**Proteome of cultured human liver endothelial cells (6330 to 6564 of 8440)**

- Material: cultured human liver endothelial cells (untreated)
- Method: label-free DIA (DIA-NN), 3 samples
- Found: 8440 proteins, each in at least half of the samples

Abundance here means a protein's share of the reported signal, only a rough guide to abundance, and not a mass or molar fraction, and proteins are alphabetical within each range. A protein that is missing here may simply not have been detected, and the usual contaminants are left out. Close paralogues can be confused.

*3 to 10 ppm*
- ABAT (4-aminobutyrate aminotransferase, mitochondrial)
- ABCA6 (ATP-binding cassette sub-family A member 6)
- ABCD4 (Lysosomal cobalamin transporter ABCD4)
- ABHD5 (1-acylglycerol-3-phosphate O-acyltransferase ABHD5)
- ABHD6 (Monoacylglycerol lipase ABHD6)
- ABL1 (Tyrosine-protein kinase ABL1)
- ACOT11 (Acyl-coenzyme A thioesterase 11)
- ACP6 (Lysophosphatidic acid phosphatase type 6)
- ADAMTS2 (A disintegrin and metalloproteinase with thrombospondin motifs 2)
- AHDC1 (Transcription factor Gibbin)
- AMOTL1 (Angiomotin-like protein 1)
- AMOTL2 (Angiomotin-like protein 2)
- ANK2 (Ankyrin-2)
- ANKRD11 (Ankyrin repeat domain-containing protein 11)
- ANKRD39 (Ankyrin repeat domain-containing protein 39)
- ANKRD40 (Ankyrin repeat domain-containing protein 40)
- AP4B1 (AP-4 complex subunit beta-1)
- AP4E1 (AP-4 complex subunit epsilon-1)
- AP5B1 (AP-5 complex subunit beta-1)
- APBA2 (Amyloid-beta A4 precursor protein-binding family A member 2)
- ARHGAP23 (Rho GTPase-activating protein 23)
- ARID2 (AT-rich interactive domain-containing protein 2)
- ARL6 (ADP-ribosylation factor-like protein 6)
- ARSL (Arylsulfatase L)
- ASB9 (Ankyrin repeat and SOCS box protein 9)
- B3GALNT1 (UDP-GalNAc:beta-1,3-N-acetylgalactosaminyltransferase 1)
- BBS2 (BBSome complex member BBS2)
- BCL2L12 (Bcl-2-like protein 12)
- BCL7B (B-cell CLL/lymphoma 7 protein family member B)
- BDH1 (D-beta-hydroxybutyrate dehydrogenase, mitochondrial)
- BRD8 (Bromodomain-containing protein 8)
- C11orf96 (Uncharacterized protein C11orf96)
- C18orf32 (UPF0729 protein C18orf32)
- C1orf21 (Uncharacterized protein C1orf21)
- C2orf49 (Ashwin)
- CACTIN (Splicing factor Cactin)
- CALCOCO1 (Calcium-binding and coiled-coil domain-containing protein 1)
- CARMIL1 (F-actin-uncapping protein LRRC16A)
- CBARP (Voltage-dependent calcium channel beta subunit-associated regulatory protein)
- CCDC88C (Protein Daple)
- CD274 (Programmed cell death 1 ligand 1)
- CDC37L1 (Hsp90 co-chaperone Cdc37-like 1)
- CDYL (Chromodomain Y-like protein)
- CEP131 (Centrosomal protein of 131 kDa)
- CERK (Ceramide kinase)
- CFAP298 (Cilia- and flagella-associated protein 298)
- CHAC2 (Glutathione-specific gamma-glutamylcyclotransferase 2)
- CHPF (Chondroitin sulfate synthase 2)
- CIAO3 (Cytosolic iron-sulfur assembly component 3)
- CLEC11A (C-type lectin domain family 11 member A)
- CNOT4 (CCR4-NOT transcription complex subunit 4)
- CNOT6 (CCR4-NOT transcription complex subunit 6)
- COQ8B (Atypical kinase COQ8B, mitochondrial)
- CRTC3 (CREB-regulated transcription coactivator 3)
- CSNK1G3 (Casein kinase I isoform gamma-3)
- CYP2U1 (Cytochrome P450 2U1)
- DAGLB (Diacylglycerol lipase-beta)
- DDX59 (Probable ATP-dependent RNA helicase DDX59)
- DESI2 (Deubiquitinase DESI2)
- DHTKD1 (2-oxoadipate dehydrogenase complex component E1)
- DHX35 (Probable ATP-dependent RNA helicase DHX35)
- DLG5 (Disks large homolog 5)
- DOLPP1 (Dolichyldiphosphatase 1)
- DPF3 (Zinc finger protein DPF3)
- DPH1 (2-(3-amino-3-carboxypropyl)histidine synthase subunit 1)
- DTNB/DTNA (Dystrobrevin beta)
- DUSP11 (RNA/RNP complex-1-interacting phosphatase)
- DVL3 (Segment polarity protein dishevelled homolog DVL-3)
- EED (Polycomb protein EED)
- ELP6 (Elongator complex protein 6)
- ENO3 (Beta-enolase)
- ENTPD5 (Nucleoside diphosphate phosphatase ENTPD5)
- EXTL3 (Exostosin-like 3)
- FAM107A (Actin-associated protein FAM107A)
- FAP (Prolyl endopeptidase FAP)
- FBXL20 (F-box/LRR-repeat protein 20)
- FBXO11 (F-box only protein 11)
- FOSL1 (Fos-related antigen 1)
- FOSL2 (Fos-related antigen 2)
- FRY (Protein furry homolog)
- FZD4 (Frizzled-4)
- GALNT6 (Polypeptide N-acetylgalactosaminyltransferase 6)
- GCHFR (GTP cyclohydrolase 1 feedback regulatory protein)
- GIPC3 (PDZ domain-containing protein GIPC3)
- GLUL (Glutamine synthetase)
- GMEB1 (Glucocorticoid modulatory element-binding protein 1)
- GPR108 (Protein GPR108)
- GPR143 (G-protein coupled receptor 143)
- GPR180 (Integral membrane protein GPR180)
- GPX3 (Glutathione peroxidase 3)
- GREM1 (Gremlin-1)
- HDDC2 (5'-deoxynucleotidase HDDC2)
- HELZ (Probable helicase with zinc finger domain)
- HERC2 (E3 ubiquitin-protein ligase HERC2)
- HMBOX1 (Homeobox-containing protein 1)
- IGSF8 (Immunoglobulin superfamily member 8)
- ISCA1 (Iron-sulfur cluster assembly 1 homolog, mitochondrial)
- ISG20 (Interferon-stimulated gene 20 kDa protein)
- ISG20L2 (Interferon-stimulated 20 kDa exonuclease-like 2)
- JADE3 (Protein Jade-3)
- JUNB (Transcription factor JunB)
- KATNA1 (Katanin p60 ATPase-containing subunit A1)
- KBTBD7 (Kelch repeat and BTB domain-containing protein 7)
- KCTD17 (BTB/POZ domain-containing protein KCTD17)
- KHDC4 (KH homology domain-containing protein 4)
- KLHDC4 (Kelch domain-containing protein 4)
- KLHL42 (Kelch-like protein 42)
- KNL1 (Outer kinetochore KNL1 complex subunit KNL1)
- LAMA2 (Laminin subunit alpha-2)
- LETMD1 (LETM1 domain-containing protein 1)
- LRIG1 (Leucine-rich repeats and immunoglobulin-like domains protein 1)
- LRRC42 (Leucine-rich repeat-containing protein 42)
- MAGED4 (Melanoma-associated antigen D4)
- MAN1C1 (Mannosyl-oligosaccharide 1,2-alpha-mannosidase IC)
- MAPK11 (Mitogen-activated protein kinase 11)
- MARS2 (Methionine--tRNA ligase, mitochondrial)
- MAU2 (MAU2 chromatid cohesion factor homolog)
- MECOM (Histone-lysine N-methyltransferase MECOM)
- MED13 (Mediator of RNA polymerase II transcription subunit 13)
- MED13L (Mediator of RNA polymerase II transcription subunit 13-like)
- MED21 (Mediator of RNA polymerase II transcription subunit 21)
- MED27 (Mediator of RNA polymerase II transcription subunit 27)
- MERTK (Tyrosine-protein kinase Mer)
- MIB2 (E3 ubiquitin-protein ligase MIB2)
- MKNK1 (MAP kinase-interacting serine/threonine-protein kinase 1)
- MOCS2 (Molybdopterin synthase catalytic subunit)
- MTCL2 (Microtubule cross-linking factor 2)
- MTMR3 (Phosphatidylinositol-3,5-bisphosphate 3-phosphatase MTMR3)
- MTRES1 (Mitochondrial transcription rescue factor 1)
- MTUS1 (Microtubule-associated tumor suppressor 1)
- MYO19 (Unconventional myosin-XIX)
- NDUFAF1 (Complex I intermediate-associated protein 30, mitochondrial)
- NKTR (NK-tumor recognition protein)
- NME4 (Nucleoside diphosphate kinase, mitochondrial)
- NOA1 (Nitric oxide-associated protein 1)
- NOM1 (Nucleolar MIF4G domain-containing protein 1)
- NPHP3 (Nephrocystin-3)
- NRGN (Neurogranin)
- NUBPL (Iron-sulfur cluster transfer protein NUBPL)
- PAN3 (PAN2-PAN3 deadenylation complex subunit PAN3)
- PARD6G (Partitioning defective 6 homolog gamma)
- PARP10 (Protein mono-ADP-ribosyltransferase PARP10)
- PDCD2 (Programmed cell death protein 2)
- PDE4DIP (Myomegalin)
- PDF (Peptide deformylase, mitochondrial)
- PDGFD (Platelet-derived growth factor D)
- PEX1 (Peroxisomal ATPase PEX1)
- PHF1 (PHD finger protein 1)
- PHF10 (PHD finger protein 10)
- PHLDA1 (Pleckstrin homology-like domain family A member 1)
- PIAS1 (E3 SUMO-protein ligase PIAS1)
- PIK3CB (Phosphatidylinositol 4,5-bisphosphate 3-kinase catalytic subunit beta isoform)
- PIK3IP1 (Phosphoinositide-3-kinase-interacting protein 1)
- PLEKHA3 (Pleckstrin homology domain-containing family A member 3)
- PLEKHG5 (Pleckstrin homology domain-containing family G member 5)
- POGK (Pogo transposable element with KRAB domain)
- POLD3 (DNA polymerase delta subunit 3)
- POLE3 (DNA polymerase epsilon subunit 3)
- POM121 (Nuclear envelope pore membrane protein POM 121)
- POMT1 (Protein O-mannosyl-transferase 1)
- PPM1D (Protein phosphatase 1D)
- PPP1R37 (Protein phosphatase 1 regulatory subunit 37)
- PPP4R3B (Serine/threonine-protein phosphatase 4 regulatory subunit 3B)
- PRDM2 (PR domain zinc finger protein 2)
- PRKAB2 (5'-AMP-activated protein kinase subunit beta-2)
- PRKG1 (cGMP-dependent protein kinase 1)
- PRR14 (Proline-rich protein 14)
- RANGRF (Ran guanine nucleotide release factor)
- RDH10 (Retinol dehydrogenase 10)
- RGS12 (Regulator of G-protein signaling 12)
- RGS20 (Regulator of G-protein signaling 20)
- RIC1 (Guanine nucleotide exchange factor subunit RIC1)
- RIF1 (Telomere-associated protein RIF1)
- RPUSD2 (Pseudouridylate synthase RPUSD2)
- RRN3 (RNA polymerase I-specific transcription initiation factor RRN3)
- SAT2 (Thialysine N-epsilon-acetyltransferase)
- SCYL3 (Protein-associating with the carboxyl-terminal domain of ezrin)
- SDC3 (Syndecan-3)
- SEMA3D (Semaphorin-3D)
- SEMA4C (Semaphorin-4C)
- SEMA4D (Semaphorin-4D)
- SETD2 (Histone-lysine N-methyltransferase SETD2)
- SETDB1 (Histone-lysine N-methyltransferase SETDB1)
- SETMAR (Histone-lysine N-methyltransferase SETMAR)
- SGF29 (SAGA-associated factor 29)
- SIGIRR (Single Ig IL-1-related receptor)
- SLC26A2 (Sulfate transporter)
- SLC2A8 (Solute carrier family 2, facilitated glucose transporter member 8)
- SLC35A1 (CMP-sialic acid transporter)
- SNX13 (Sorting nexin-13)
- SORT1 (Sortilin)
- SOX7 (Transcription factor SOX-7)
- SP3 (Transcription factor Sp3)
- SPDL1 (Protein Spindly)
- STOML1 (Stomatin-like protein 1)
- TANGO6 (Transport and Golgi organization protein 6 homolog)
- TAX1BP1 (Tax1-binding protein 1)
- TCF20 (Transcription factor 20)
- TENT4B (Terminal nucleotidyltransferase 4B)
- THBD (Thrombomodulin)
- THSD1 (Thrombospondin type-1 domain-containing protein 1)
- TM7SF2 (Delta(14)-sterol reductase TM7SF2)
- TMEM14C (Transmembrane protein 14C)
- TMEM177 (Transmembrane protein 177)
- TMEM219 (Insulin-like growth factor-binding protein 3 receptor)
- TMOD1 (Tropomodulin-1)
- TNFAIP1 (BTB/POZ domain-containing adapter for CUL3-mediated RhoA degradation protein 2)
- TNIP1 (TNFAIP3-interacting protein 1)
- TRAPPC6A (Trafficking protein particle complex subunit 6A)
- TRIM27 (Zinc finger protein RFP)
- TRIM38 (E3 ubiquitin-protein ligase TRIM38)
- TRMT6 (tRNA (adenine(58)-N(1))-methyltransferase non-catalytic subunit TRM6)
- TSR3 (18S rRNA aminocarboxypropyltransferase)
- TTC3 (E3 ubiquitin-protein ligase TTC3)
- TXLNG (Gamma-taxilin)
- UBE2S (Ubiquitin-conjugating enzyme E2 S)
- UGCG (Ceramide glucosyltransferase)
- USF1 (Upstream stimulatory factor 1)
- UTP11 (Probable U3 small nucleolar RNA-associated protein 11)
- UXS1 (UDP-glucuronic acid decarboxylase 1)
- VEZF1 (Vascular endothelial zinc finger 1)
- VPS9D1 (VPS9 domain-containing protein 1)
- WASHC2C (WASH complex subunit 2C)
- YBEY (Endoribonuclease YbeY)
- YEATS4 (YEATS domain-containing protein 4)
- YPEL5 (Protein yippee-like 5)
- ZBED1 (E3 SUMO-protein ligase ZBED1)
- ZEB2 (Zinc finger E-box-binding homeobox 2)
- ZFC3H1 (Zinc finger C3H1 domain-containing protein)
- ZFY/ZFX (Zinc finger Y-chromosomal protein)
- ZFYVE26 (Zinc finger FYVE domain-containing protein 26)
- ZKSCAN1 (Zinc finger protein with KRAB and SCAN domains 1)
- ZNF143 (Zinc finger protein 143)
- ZNF618 (Zinc finger protein 618)
- ZNF740 (Zinc finger protein 740)